== Proteins in serum-free conditioned medium of human KRAS-mutant colorectal cancer cell lines [1-226 of 4082] ==

Three human colorectal cancer cell lines carrying KRAS mutations (H747, LIM2099, SW620) were washed and kept in serum-free medium for 24 hours. The medium was then collected, cleared of debris and analysed by multiplexed mass spectrometry. This shows what these lines release into their surroundings, their secretome. Data from the three lines are pooled here.

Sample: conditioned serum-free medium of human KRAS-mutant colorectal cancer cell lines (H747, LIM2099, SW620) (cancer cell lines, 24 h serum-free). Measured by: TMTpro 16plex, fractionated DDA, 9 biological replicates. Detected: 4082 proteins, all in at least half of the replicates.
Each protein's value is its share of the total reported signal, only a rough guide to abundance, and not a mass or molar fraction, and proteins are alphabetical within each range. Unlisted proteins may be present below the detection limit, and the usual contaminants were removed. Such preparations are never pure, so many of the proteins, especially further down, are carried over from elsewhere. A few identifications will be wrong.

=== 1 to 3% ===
• AHNAK – Neuroblast differentiation-associated protein AHNAK	usual location: nucleus

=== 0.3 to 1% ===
• ACTN4 – Alpha-actinin-4	usual location: nucleus and cytoplasm
• AGRN – Agrin	usual location: secreted and extracellular space
• COL12A1 – Collagen alpha-1(XII) chain	usual location: secreted and extracellular space
• ENO1 – Alpha-enolase	usual location: cytoplasm and cell membrane
• FLNB – Filamin-B	usual location: cytoplasm and cell cortex
• GAPDH – Glyceraldehyde-3-phosphate dehydrogenase	usual location: cytoplasm and cytosol
• HMGN2 – Non-histone chromosomal protein HMG-17	usual location: nucleus and cytoplasm
• HSPA5 – Endoplasmic reticulum chaperone BiP	usual location: endoplasmic reticulum and melanosome
• HSPA8 – Heat shock cognate 71 kDa protein	usual location: cytoplasm and melanosome
• HSPG2 – Basement membrane-specific heparan sulfate proteoglycan core protein	usual location: secreted and extracellular space
• KRT8 – Keratin, type II cytoskeletal 8	usual location: cytoplasm and nucleus
• LGALS3BP – Galectin-3-binding protein	usual location: secreted and extracellular space
• LMNA – Prelamin-A/C	usual location: nucleus and nucleoplasm
• MYH9 – Myosin-9	usual location: cytoplasm and cytoskeleton
• NCL – Nucleolin	usual location: nucleus and nucleolus
• P4HB – Protein disulfide-isomerase	usual location: endoplasmic reticulum and melanosome
• PDIA3 – Protein disulfide-isomerase A3	usual location: endoplasmic reticulum and melanosome
• PKM – Pyruvate kinase PKM	usual location: cytoplasm and nucleus
• SPTAN1 – Spectrin alpha chain, non-erythrocytic 1	usual location: cytoplasm and cytoskeleton
• TNC – Tenascin	usual location: secreted and extracellular space
• TPI1 – Triosephosphate isomerase	usual location: cytoplasm

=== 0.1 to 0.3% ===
• AARS1 – Alanine--tRNA ligase, cytoplasmic	usual location: cytoplasm and nucleus
• ACLY – ATP-citrate synthase	usual location: cytoplasm and cytosol
• ACTN1 – Alpha-actinin-1	usual location: cytoplasm and cytoskeleton
• ALCAM – CD166 antigen	usual location: cell membrane and cell projection
• ALDOA – Fructose-bisphosphate aldolase A	usual location: cytoplasm and myofibril
• ANXA2 – Annexin A2	usual location: secreted and extracellular space
• APP – Amyloid-beta precursor protein	usual location: cell membrane and membrane
• CALM3 – Calmodulin-3	usual location: cytoplasm and cytoskeleton
• CALR – Calreticulin	usual location: endoplasmic reticulum and cytoplasm
• CAND1 – Cullin-associated NEDD8-dissociated protein 1	usual location: cytoplasm and nucleus
• CCT2 – T-complex protein 1 subunit beta	usual location: cytoplasm
• CCT3 – T-complex protein 1 subunit gamma	usual location: cytoplasm
• CCT4 – T-complex protein 1 subunit delta	usual location: cytoplasm and melanosome
• CCT5 – T-complex protein 1 subunit epsilon	usual location: cytoplasm and cytoskeleton
• CCT7 – T-complex protein 1 subunit eta	usual location: cytoplasm
• CCT8 – T-complex protein 1 subunit theta	usual location: cytoplasm and cytoskeleton
• CD109 – CD109 antigen	usual location: cell membrane
• CFL1 – Cofilin-1	usual location: nucleus and cytoplasm
• CLSTN1 – Calsyntenin-1	usual location: postsynaptic cell membrane and endoplasmic reticulum
• CLTC – Clathrin heavy chain 1	usual location: cytoplasmic vesicle membrane and membrane
• CLU – Clusterin	usual location: secreted and cytoplasm
• COL6A1 – Collagen alpha-1(VI) chain	usual location: secreted and extracellular space
• CTSD – Cathepsin D	usual location: lysosome and melanosome
• CTTN – Src substrate cortactin	usual location: cytoplasm and cytoskeleton
• DDB1 – DNA damage-binding protein 1	usual location: cytoplasm and nucleus
• DDX21 – Nucleolar RNA helicase 2	usual location: nucleus and nucleolus
• DPP3 – Dipeptidyl peptidase 3	usual location: cytoplasm and cytosol
• DSP – Desmoplakin	usual location: cell junction and desmosome
• DYNC1H1 – Cytoplasmic dynein 1 heavy chain 1	usual location: cytoplasm and cytoskeleton
• EEA1 – Early endosome antigen 1	usual location: cytoplasm and early endosome membrane
• EEF1G – Elongation factor 1-gamma
• EEF2 – Elongation factor 2	usual location: cytoplasm and nucleus
• EIF3A – Eukaryotic translation initiation factor 3 subunit A	usual location: cytoplasm
• EIF4B – Eukaryotic translation initiation factor 4B
• EPRS1 – Bifunctional glutamate/proline--tRNA ligase	usual location: cytoplasm and cytosol
• EZR – Ezrin	usual location: apical cell membrane and cell projection
• FASN – Fatty acid synthase	usual location: cytoplasm and melanosome
• FAT1 – Protocadherin Fat 1	usual location: cell membrane and nucleus
• FH – Fumarate hydratase, mitochondrial	usual location: mitochondrion and cytoplasm
• FLNC – Filamin-C	usual location: cytoplasm and membrane
• GGH – Gamma-glutamyl hydrolase	usual location: secreted and extracellular space
• GOLM1 – Golgi membrane protein 1	usual location: Golgi
• GOT1 – Aspartate aminotransferase, cytoplasmic	usual location: cytoplasm
• GOT2 – Aspartate aminotransferase, mitochondrial	usual location: mitochondrion and cell membrane
• GPI – Glucose-6-phosphate isomerase	usual location: cytoplasm and secreted
• GSS – Glutathione synthetase
• GSTP1 – Glutathione S-transferase P	usual location: cytoplasm and mitochondrion
• HDGF – Hepatoma-derived growth factor	usual location: nucleus and cytoplasm
• HMGA1 – High mobility group protein HMG-I/HMG-Y	usual location: nucleus and chromosome
• HMGN1 – Non-histone chromosomal protein HMG-14	usual location: nucleus and cytoplasm
• HNRNPA1 – Heterogeneous nuclear ribonucleoprotein A1	usual location: nucleus and cytoplasm
• HNRNPA2B1 – Heterogeneous nuclear ribonucleoproteins A2/B1	usual location: nucleus and nucleoplasm
• HNRNPC – Heterogeneous nuclear ribonucleoproteins C1/C2	usual location: nucleus
• HNRNPK – Heterogeneous nuclear ribonucleoprotein K	usual location: cytoplasm and nucleus
• HSP90AA1 – Heat shock protein HSP 90-alpha	usual location: nucleus and cytoplasm
• HSP90AB1 – Heat shock protein HSP 90-beta	usual location: cytoplasm and melanosome
• HSP90B1 – Endoplasmin	usual location: endoplasmic reticulum and sarcoplasmic reticulum lumen
• HSPA1B – Heat shock 70 kDa protein 1B	usual location: cytoplasm and cytoskeleton
• HSPA4 – Heat shock 70 kDa protein 4	usual location: cytoplasm
• HSPD1 – 60 kDa heat shock protein, mitochondrial	usual location: mitochondrion
• HSPE1 – 10 kDa heat shock protein, mitochondrial	usual location: mitochondrion
• HSPH1 – Heat shock protein 105 kDa	usual location: cytoplasm
• HYOU1 – Hypoxia up-regulated protein 1	usual location: endoplasmic reticulum
• IQGAP1 – Ras GTPase-activating-like protein IQGAP1	usual location: cell membrane and nucleus
• KARS1 – Lysine--tRNA ligase	usual location: cytoplasm and cytosol
• KRT18 – Keratin, type I cytoskeletal 18	usual location: nucleus and cytoplasm
• KTN1 – Kinectin	usual location: endoplasmic reticulum
• LAMA4 – Laminin subunit alpha-4	usual location: secreted and extracellular space
• LAMA5 – Laminin subunit alpha-5	usual location: secreted and extracellular space
• LAMB1 – Laminin subunit beta-1	usual location: secreted and extracellular space
• LAMC1 – Laminin subunit gamma-1	usual location: secreted and extracellular space
• LAMC2 – Laminin subunit gamma-2	usual location: secreted and extracellular space
• LASP1 – LIM and SH3 domain protein 1	usual location: cytoplasm and cell cortex
• LCN2 – Neutrophil gelatinase-associated lipocalin	usual location: secreted and cytoplasmic granule lumen
• LDHA – L-lactate dehydrogenase A chain	usual location: cytoplasm
• LDHB – L-lactate dehydrogenase B chain	usual location: cytoplasm and mitochondrion
• LIMA1 – LIM domain and actin-binding protein 1	usual location: cytoplasm and cell junction
• LMNB1 – Lamin-B1	usual location: nucleus
• LMNB2 – Lamin-B2	usual location: nucleus
• LTA4H – Leukotriene A-4 hydrolase	usual location: cytoplasm
• MACF1 – Microtubule-actin cross-linking factor 1, isoforms 1/2/3/4/5	usual location: cytoplasm and cytoskeleton
• MAP4 – Microtubule-associated protein 4	usual location: cytoplasm and cytoskeleton
• MDH1 – Malate dehydrogenase, cytoplasmic	usual location: cytoplasm and cytosol
• MDH2 – Malate dehydrogenase, mitochondrial	usual location: mitochondrion
• MET – Hepatocyte growth factor receptor	usual location: membrane and secreted
• MKI67 – Proliferation marker protein Ki-67	usual location: chromosome and nucleus
• MSN – Moesin	usual location: cell membrane and cytoplasm
• MVP – Major vault protein	usual location: cytoplasm and nucleus
• NASP – Nuclear autoantigenic sperm protein	usual location: cytoplasm and nucleus
• NPEPPS – Puromycin-sensitive aminopeptidase	usual location: cytoplasm and cytosol
• NPM1 – Nucleophosmin	usual location: nucleus and nucleolus
• NUCB1 – Nucleobindin-1	usual location: Golgi and cytoplasm
• NUMA1 – Nuclear mitotic apparatus protein 1	usual location: nucleus and nucleoplasm
• PAM – Peptidyl-glycine alpha-amidating monooxygenase	usual location: cytoplasmic vesicle and secretory vesicle membrane
• PARP1 – Poly [ADP-ribose] polymerase 1	usual location: chromosome and nucleus
• PDCD6IP – Programmed cell death 6-interacting protein	usual location: cytoplasm and cytosol
• PDIA4 – Protein disulfide-isomerase A4	usual location: endoplasmic reticulum and melanosome
• PFN1 – Profilin-1	usual location: cytoplasm and cytoskeleton
• PGK1 – Phosphoglycerate kinase 1	usual location: cytoplasm and cytosol
• PPIA – Peptidyl-prolyl cis-trans isomerase A	usual location: cytoplasm and secreted
• PPIB – Peptidyl-prolyl cis-trans isomerase B	usual location: virion and endoplasmic reticulum
• PPL – Periplakin	usual location: cell junction and desmosome
• PRDX1 – Peroxiredoxin-1	usual location: cytoplasm and melanosome
• PRKDC – DNA-dependent protein kinase catalytic subunit	usual location: nucleus and nucleolus
• PSAP – Prosaposin	usual location: lysosome and secreted
• PSMA1 – Proteasome subunit alpha type-1	usual location: cytoplasm and nucleus
• PTMA – Prothymosin alpha	usual location: nucleus
• PYGL – Glycogen phosphorylase, liver form	usual location: cytoplasm and cytosol
• QSOX1 – Sulfhydryl oxidase 1	usual location: Golgi and secreted
• RCN1 – Reticulocalbin-1	usual location: endoplasmic reticulum
• RPL4 – Large ribosomal subunit protein uL4	usual location: cytoplasm
• RPL6 – Large ribosomal subunit protein eL6	usual location: cytoplasm and cytosol
• RPS3 – Small ribosomal subunit protein uS3	usual location: cytoplasm and nucleus
• RPS3A – Small ribosomal subunit protein eS1	usual location: cytoplasm and nucleus
• RRBP1 – Ribosome-binding protein 1	usual location: endoplasmic reticulum
• SDF4 – 45 kDa calcium-binding protein	usual location: Golgi and cytoplasm
• SERBP1 – SERPINE1 mRNA-binding protein 1	usual location: cytoplasm and nucleus
• SERPINE1 – Plasminogen activator inhibitor 1	usual location: secreted
• SET – Protein SET	usual location: cytoplasm and cytosol
• SF3B1 – Splicing factor 3B subunit 1	usual location: nucleus
• SF3B2 – Splicing factor 3B subunit 2	usual location: nucleus
• SF3B3 – Splicing factor 3B subunit 3	usual location: nucleus
• SFPQ – Splicing factor, proline- and glutamine-rich	usual location: nucleus and cytoplasm
• SND1 – Staphylococcal nuclease domain-containing protein 1	usual location: cytoplasm and nucleus
• SNRNP200 – U5 small nuclear ribonucleoprotein 200 kDa helicase	usual location: nucleus
• SOD1 – Superoxide dismutase [Cu-Zn]	usual location: cytoplasm and nucleus
• SPTBN1 – Spectrin beta chain, non-erythrocytic 1	usual location: cytoplasm and cytoskeleton
• SRSF1 – Serine/arginine-rich splicing factor 1	usual location: cytoplasm and nucleus
• SSB – Lupus La protein	usual location: nucleus
• STIP1 – Stress-induced-phosphoprotein 1	usual location: cytoplasm and nucleus
• STMN1 – Stathmin	usual location: cytoplasm and cytoskeleton
• SUPT16H – FACT complex subunit SPT16	usual location: nucleus and chromosome
• TALDO1 – Transaldolase	usual location: nucleus and cytoplasm
• TARS1 – Threonine--tRNA ligase 1, cytoplasmic	usual location: cytoplasm
• TCOF1 – Treacle protein	usual location: nucleus and nucleolus
• TCP1 – T-complex protein 1 subunit alpha	usual location: cytoplasm and cytosol
• TFRC – Transferrin receptor protein 1	usual location: cell membrane and melanosome
• TGFBI – Transforming growth factor-beta-induced protein ig-h3	usual location: secreted and extracellular space
• TIMP2 – Metalloproteinase inhibitor 2	usual location: secreted
• TKT – Transketolase
• TLN1 – Talin-1	usual location: cell projection and ruffle membrane
• TMSB4X – Thymosin beta-4	usual location: cytoplasm and cytoskeleton
• TPM3 – Tropomyosin alpha-3 chain	usual location: cytoplasm and cytoskeleton
• TPR – Nucleoprotein TPR	usual location: nucleus and nuclear pore complex
• TRIM28 – Transcription intermediary factor 1-beta	usual location: nucleus
• TXN – Thioredoxin	usual location: nucleus and cytoplasm
• TXNRD1 – Thioredoxin reductase 1, cytoplasmic	usual location: cytoplasm and nucleus
• UBA1 – Ubiquitin-like modifier-activating enzyme 1	usual location: cytoplasm and mitochondrion
• VCP – Transitional endoplasmic reticulum ATPase	usual location: cytoplasm and cytosol
• VIM – Vimentin	usual location: cytoplasm and cytoskeleton
• XRCC5 – X-ray repair cross-complementing protein 5	usual location: nucleus and nucleolus
• XRCC6 – X-ray repair cross-complementing protein 6	usual location: nucleus and chromosome
• YWHAZ – 14-3-3 protein zeta/delta	usual location: cytoplasm and melanosome

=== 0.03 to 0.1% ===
• AHCY – Adenosylhomocysteinase	usual location: cytoplasm and melanosome
• ANXA1 – Annexin A1	usual location: nucleus and cytoplasm
• APEH – Acylamino-acid-releasing enzyme	usual location: cytoplasm
• APLP2 – Amyloid beta precursor like protein 2	usual location: cell membrane and nucleus
• ATIC – Bifunctional purine biosynthesis protein ATIC	usual location: cytoplasm and cytosol
• CALU – Calumenin	usual location: endoplasmic reticulum and Golgi
• CAP1 – Adenylyl cyclase-associated protein 1	usual location: cell membrane
• CCT6A – T-complex protein 1 subunit zeta	usual location: cytoplasm
• COPA – Coatomer subunit alpha	usual location: cytoplasm and Golgi
• DAG1 – Dystroglycan 1	usual location: secreted and extracellular space
• DHX9 – ATP-dependent RNA helicase A	usual location: nucleus and nucleoplasm
• EEF1B2 – Elongation factor 1-beta
• EIF5B – Eukaryotic translation initiation factor 5B	usual location: cytoplasm
• FKBP4 – Peptidyl-prolyl cis-trans isomerase FKBP4	usual location: cytoplasm and cytosol
• FSCN1 – Fascin	usual location: cytoplasm and cytosol
• FUBP1 – Far upstream element-binding protein 1	usual location: nucleus
• GANAB – Neutral alpha-glucosidase AB	usual location: endoplasmic reticulum and Golgi
• GRN – Progranulin	usual location: secreted and lysosome
• IGF2R – Cation-independent mannose-6-phosphate receptor	usual location: Golgi and endosome membrane
• IPO5 – Importin-5	usual location: cytoplasm and nucleus
• KHSRP – Far upstream element-binding protein 2	usual location: nucleus and cytoplasm
• KPNB1 – Importin subunit beta-1	usual location: cytoplasm and nucleus
• LAP3 – Cytosol aminopeptidase	usual location: cytoplasm
• LRRFIP1 – Leucine-rich repeat flightless-interacting protein 1	usual location: nucleus and cytoplasm
• MSLN – Mesothelin	usual location: cell membrane and Golgi
• NES – Nestin
• NOLC1 – Nucleolar and coiled-body phosphoprotein 1	usual location: nucleus and nucleolus
• NUCKS1 – Nuclear ubiquitous casein and cyclin-dependent kinase substrate 1	usual location: nucleus and chromosome
• PARK7 – Parkinson disease protein 7	usual location: cell membrane and cytoplasm
• PPA1 – Inorganic pyrophosphatase	usual location: cytoplasm
• PPM1G – Protein phosphatase 1G	usual location: cytoplasm and membrane
• PSAT1 – Phosphoserine aminotransferase
• PSMA2 – Proteasome subunit alpha type-2	usual location: cytoplasm and nucleus
• PSMA3 – Proteasome subunit alpha type-3	usual location: cytoplasm and nucleus
• PSMA7 – Proteasome subunit alpha type-7	usual location: cytoplasm and nucleus
• PTMS – Parathymosin
• RPL3 – Large ribosomal subunit protein uL3	usual location: nucleus and nucleolus
• RPL5 – Large ribosomal subunit protein uL18	usual location: cytoplasm and nucleus
• RPLP2 – Large ribosomal subunit protein P2
• RPS2 – Small ribosomal subunit protein uS5	usual location: cytoplasm and nucleus
• SDC4 – Syndecan-4	usual location: membrane and secreted
• SERPINB1 – Leukocyte elastase inhibitor	usual location: secreted and cytoplasm
• SERPINE2 – Glia-derived nexin	usual location: secreted and extracellular space
• SF3A1 – Splicing factor 3A subunit 1	usual location: nucleus
• SH3BGRL – Adapter SH3BGRL	usual location: cytoplasm and cytosol
• SMC3 – Structural maintenance of chromosomes protein 3	usual location: nucleus and chromosome
• TAGLN2 – Transgelin-2
• TGOLN2 – Trans-Golgi network integral membrane protein 2	usual location: cell membrane and Golgi
• THBS1 – Thrombospondin-1	usual location: secreted and cell surface
• TPM4 – Tropomyosin alpha-4 chain	usual location: cytoplasm and cytoskeleton
• WDR1 – WD repeat-containing protein 1	usual location: cytoplasm and cytoskeleton

Classic secreted and basement-membrane proteins such as perlecan (HSPG2), agrin, laminins, tenascin C, LGALS3BP and lipocalin-2 rank high. Abundant cytoplasmic and nuclear proteins such as AHNAK, nucleolin, lamin A/C and glycolytic enzymes rank alongside them, which is typical of conditioned medium: some cell contents reach the medium by vesicle release or leakage. Keratin 8 reflects the epithelial origin of the cells.